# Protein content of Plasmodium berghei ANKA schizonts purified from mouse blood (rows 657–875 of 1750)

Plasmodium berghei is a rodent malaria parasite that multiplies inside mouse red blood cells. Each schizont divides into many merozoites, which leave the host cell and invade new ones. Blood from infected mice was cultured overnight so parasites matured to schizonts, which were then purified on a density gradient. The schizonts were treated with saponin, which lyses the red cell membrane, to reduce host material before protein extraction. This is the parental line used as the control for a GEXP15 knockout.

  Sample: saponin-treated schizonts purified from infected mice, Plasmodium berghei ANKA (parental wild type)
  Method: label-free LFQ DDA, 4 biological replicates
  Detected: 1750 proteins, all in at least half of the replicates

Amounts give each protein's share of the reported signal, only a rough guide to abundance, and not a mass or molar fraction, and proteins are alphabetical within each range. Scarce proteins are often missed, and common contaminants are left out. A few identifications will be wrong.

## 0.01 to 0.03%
gene	protein
ACT2	Actin-2
PBANKA_0103300	GYF domain-containing protein
PBANKA_0203100	non-specific serine/threonine protein kinase
PBANKA_0206300	non-specific serine/threonine protein kinase
PBANKA_0207200	V-type proton ATPase subunit C
PBANKA_0214600	Uncharacterized protein
PBANKA_0302700	2-methoxy-6-polyprenyl-1,4-benzoquinol methylase, mitochondrial
PBANKA_0305600	Acyl carrier protein
PBANKA_0310000	Protein SIS1, putative
PBANKA_0314700	Replication factor C subunit 2, putative
PBANKA_0401800	phosphatidate phosphatase
PBANKA_0403100	1-cys-glutaredoxin-like protein-1, putative
PBANKA_0404500	Uncharacterized protein
PBANKA_0405000	ATP synthase-associated protein, putative
PBANKA_0410500	Major facilitator superfamily-related transporter, putative
PBANKA_0415500	Coatomer subunit beta'
PBANKA_0416800	Ubiquitin specific protease, putative
PBANKA_0504900	RNA cytidine acetyltransferase
PBANKA_0515200	MORN repeat-containing protein 1, putative
PBANKA_0519200	CCAT-binding transcription factor-like protein
PBANKA_0519800	Acetyl-CoA transporter, putative
PBANKA_0522000	Uncharacterized protein
PBANKA_0524000	Uncharacterized protein
PBANKA_0604500	High mobility group protein B3, putative
PBANKA_0608500	SNARE protein, putative
PBANKA_0610600	Peripheral plastid protein 1, putative
PBANKA_0611700	Uncharacterized protein
PBANKA_0703900	Receptor for activated c kinase, putative
PBANKA_0707400	RNA-binding protein, putative
PBANKA_0709100	Large ribosomal subunit protein eL22
PBANKA_0716000	Structural maintenance of chromosomes protein
PBANKA_0800600	non-specific serine/threonine protein kinase
PBANKA_0801800	Uncharacterized protein
PBANKA_0808300	E3 ubiquitin-protein ligase, putative
PBANKA_0808500	Uncharacterized protein
PBANKA_0817800	Uncharacterized protein
PBANKA_0828800	Cytochrome c oxidase subunit 6B, putative
PBANKA_0834300	Gamma-tubulin complex component, putative
PBANKA_0836200	Uncharacterized protein
PBANKA_0903900	Coatomer subunit gamma
PBANKA_0907700	PH domain-containing protein
PBANKA_0911700	subtilisin
PBANKA_0913700	Coatomer subunit delta
PBANKA_0922500	Kelch domain-containing protein, putative
PBANKA_0922700	Uncharacterized protein
PBANKA_0926200	GPI transamidase component GPI16
PBANKA_0927200	Uncharacterized protein
PBANKA_0929600	Nucleolar protein 56
PBANKA_0933400.2-p1	
PBANKA_0933500	Rhomboid-like protease
PBANKA_0937400	Pre-mRNA-processing factor 6, putative
PBANKA_0942800	Syntaxin, putative
PBANKA_0943100	CCR4-NOT transcription complex subunit 1, putative
PBANKA_0943300	Actin-like protein, putative
PBANKA_1007000	Chaperone protein DnaJ, putative
PBANKA_1010000	Mitochondrial acidic protein MAM33, putative
PBANKA_1011300	Signal peptidase complex subunit 1
PBANKA_1013800	Cytochrome c oxidase polypeptide II
PBANKA_1015100	Uncharacterized protein
PBANKA_1017700	Cytochrome b-c1 complex subunit 6
PBANKA_1019300	Enoyl-CoA hydratase, putative
PBANKA_1023600	Uncharacterized protein
PBANKA_1025500	NOT family protein, putative
PBANKA_1032900	Phosphoglycerate mutase
PBANKA_1035100	rRNA 2'-O-methyltransferase fibrillarin
PBANKA_1108400	Single-stranded DNA-binding protein, putative
PBANKA_1110700	Stearoyl-CoA desaturase, putative
PBANKA_1117500	Ribosomal protein L27a, putative
PBANKA_1117800	Rhomboid-like protease
PBANKA_1118400	Uncharacterized protein
PBANKA_1121100	Threonylcarbamoyladenosine tRNA methylthiotransferase
PBANKA_1124300	Uncharacterized protein
PBANKA_1124600	Uncharacterized protein
PBANKA_1125600	Pyruvate kinase
PBANKA_1134500	Uncharacterized protein
PBANKA_1136400	ER membrane protein complex subunit 3
PBANKA_1137900	DNA sliding clamp PCNA
PBANKA_1144500	Mitochondrial import inner membrane translocase subunit
PBANKA_1144800	Arabinogalactan protein
PBANKA_1202200	U5 small nuclear ribonucleoprotein component, putative
PBANKA_1202700	RNA-binding protein, putative
PBANKA_1202800	Uncharacterized protein
PBANKA_1206100	Eukaryotic translation initiation factor 3 subunit D
PBANKA_1207000	Nucleolar protein 5, putative
PBANKA_1219200	Cg8 protein, putative
PBANKA_1219600	Cg1 protein, putative
PBANKA_1220300	Prodrug activation and resistance esterase, putative
PBANKA_1223400	Uncharacterized protein
PBANKA_1226700	AAA family ATPase, putative
PBANKA_1228400	Mannose-6-phosphate isomerase, putative
PBANKA_1228600	Uncharacterized protein
PBANKA_1229200	60S ribosomal protein L19, putative
PBANKA_1235200	Single-stranded DNA-binding protein, putative
PBANKA_1238600	Divalent metal transporter, putative
PBANKA_1243000	Palmitoyltransferase
PBANKA_1244500	SNARE protein, putative
PBANKA_1246161	Fam-a protein
PBANKA_1302500	Uncharacterized protein
PBANKA_1303200	Sad1/UNC domain-containing protein, putative
PBANKA_1310500	Uncharacterized protein
PBANKA_1313700	Serine/threonine protein kinase, putative
PBANKA_1320200	SCD domain-containing protein
PBANKA_1338800	Uncharacterized protein
PBANKA_1345800	RNA-binding protein, putative
PBANKA_1346800	Qa-SNARE protein, putative
PBANKA_1349200	Parasitophorous vacuolar protein 4
PBANKA_1352800	Cytochrome c oxidase subunit ApiCOX14, putative
PBANKA_1355100	40S ribosomal protein S6, putative
PBANKA_1356800	Chloroquine resistance marker protein
PBANKA_1358700	Uncharacterized protein
PBANKA_1359500	DUF6827 domain-containing protein
PBANKA_1360200	Uncharacterized protein
PBANKA_1411200	Uncharacterized protein
PBANKA_1413800	Uncharacterized protein
PBANKA_1416300	40S ribosomal protein S19, putative
PBANKA_1419800	Phosphodiesterase
PBANKA_1421800	ATP synthase subunit epsilon, mitochondrial, putative
PBANKA_1426900	RNA helicase
PBANKA_1432200	Male development gene 1
PBANKA_1439000	Uncharacterized protein
PBANKA_1443500	WD repeat-containing protein, putative
PBANKA_1444900	Vacuolar transporter chaperone, putative
PBANKA_1448500	Sentrin-specific protease 1, putative

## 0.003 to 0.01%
gene	description
PB45/48	Gametocyte surface protein P45/48
PBANKA_0100500	BIR protein
PBANKA_0103900	RNA-binding protein, putative
PBANKA_0108300	Palmitoyltransferase
PBANKA_0109300	SNARE associated Golgi protein, putative
PBANKA_0109900	Basal complex transmembrane protein 1, putative
PBANKA_0205300	Uncharacterized protein
PBANKA_0303900	Pantothenate transporter
PBANKA_0313300	Sugar transporter SWEET1
PBANKA_0405100	ER membrane protein complex subunit 5, putative
PBANKA_0406600	Uncharacterized protein
PBANKA_0411800	Vesicle transport v-SNARE protein, putative
PBANKA_0412800	Eukaryotic translation initiation factor 4E, putative
PBANKA_0413200	Fam-c protein
PBANKA_0416600	Replication protein A1, small
PBANKA_0417500	60S ribosomal protein L32, putative
PBANKA_0507100	CDGSH iron-sulfur domain-containing protein, putative
PBANKA_0523000	Plasmodium variant antigen protein Cir/Yir/Bir
PBANKA_0523700	Uncharacterized protein
PBANKA_0607700	Telomere repeat-binding zinc finger protein, putative
PBANKA_0608100	Uncharacterized protein
PBANKA_0609700	Uncharacterized protein
PBANKA_0621600	Uncharacterized protein
PBANKA_0623400	Fam-a protein
PBANKA_0704700	Uncharacterized protein
PBANKA_0710600	CDP-diacylglycerol--glycerol-3-phosphate 3-phosphatidyltransferase
PBANKA_0712200	BEM46-like protein, putative
PBANKA_0722600	Fam-b protein
PBANKA_0804100	Erythrocyte membrane protein
PBANKA_0814400	Translation elongation factor P/YeiP central domain-containing protein
PBANKA_0826300	Thioredoxin-like protein 2, putative
PBANKA_0831200	diacylglycerol kinase (ATP)
PBANKA_0835100	ATP synthase-associated protein, putative
PBANKA_0835600	cAMP-dependent protein kinase catalytic subunit
PBANKA_0908900	V-type proton ATPase subunit F
PBANKA_0910000	Uncharacterized protein
PBANKA_0913200	Uncharacterized protein
PBANKA_0914500	Uncharacterized protein
PBANKA_0919800	Bifunctional farnesyl/geranylgeranyl diphosphate synthase, putative
PBANKA_0922900	Mitochondrial import inner membrane translocase subunit TIM44, putative
PBANKA_0925900	Uncharacterized protein
PBANKA_0931000	Major facilitator superfamily domain-containing protein
PBANKA_0932400	Berghepain-2
PBANKA_0936500	Replication factor C subunit 5, putative
PBANKA_1002400	Dipeptidyl peptidase 1
PBANKA_1016400	Major facilitator superfamily domain-containing protein, putative
PBANKA_1020600	Actin-related protein, putative
PBANKA_1028200	Atypical protein kinase, ABC-1 family, putative
PBANKA_1033900	40S ribosomal protein S8
PBANKA_1035000	t-SNARE coiled-coil homology domain-containing protein
PBANKA_1101600	Protein HIRA
PBANKA_1105600	Uncharacterized protein
PBANKA_1113000	Purine nucleoside phosphorylase, putative
PBANKA_1115700	Kinetochore protein NDC80
PBANKA_1122000	Nuclear polyadenylated RNA-binding protein NAB2, putative
PBANKA_1137700	Cytochrome c oxidase subunit 2, putative
PBANKA_1137800	Glideosome-associated connector
PBANKA_1138000	Cytochrome c oxidase subunit ApiCOX24, putative
PBANKA_1142100	Uncharacterized protein
PBANKA_1142900	Suppressor of kinetochore protein 1, putative
PBANKA_1143400	NADH-cytochrome b5 reductase, putative
PBANKA_1201900	Small ribosomal subunit protein uS10
PBANKA_1212200	Fam-c protein
PBANKA_1217000	Peptidase, putative
PBANKA_1217100	Protein kinase, putative
PBANKA_1221800	Uncharacterized protein
PBANKA_1223000	Uncharacterized protein
PBANKA_1227000	Filament assembling protein, putative
PBANKA_1232500	Eukaryotic translation initiation factor 3 subunit B
PBANKA_1234200	40S ribosomal protein S24
PBANKA_1246600	Cleft-like protein 1
PBANKA_1314800	Elongation factor 2, putative
PBANKA_1326800	Replication factor C subunit 3, putative
PBANKA_1335800	Protein disulfide-isomerase, putative
PBANKA_1340300	ribose-phosphate diphosphokinase
PBANKA_1345300	DnaJ protein, putative
PBANKA_1354300	Phosphate transporter
PBANKA_1358200	Uncharacterized protein
PBANKA_1360700	Uncharacterized protein
PBANKA_1363300	OTU domain-containing protein
PBANKA_1402000	Sodium/hydrogen exchanger, putative
PBANKA_1412300	Ankyrin-repeat protein, putative
PBANKA_1415500	U4/U6.U5 tri-snRNP-associated protein 2, putative
PBANKA_1419700	Palmitoyltransferase
PBANKA_1421900	GTP-binding translation elongation factor, putative
PBANKA_1425000	peptidylprolyl isomerase
PBANKA_1428400	peptidylprolyl isomerase
PBANKA_1428800	Succinate dehydrogenase [ubiquinone] iron-sulfur subunit, mitochondrial
PBANKA_1432100	Uncharacterized protein
PBANKA_1440100	Uncharacterized protein
PBANKA_1442300	Uncharacterized protein
PBANKA_1455300	Tetratricopeptide repeat protein, putative
PBANKA_1458800	Kinesin, putative
PBANKA_1459400	Clathrin adaptor domain-containing protein, putative
PBANKA_1459800	Uncharacterized protein
PBANKA_1463100	CSC1-like protein, putative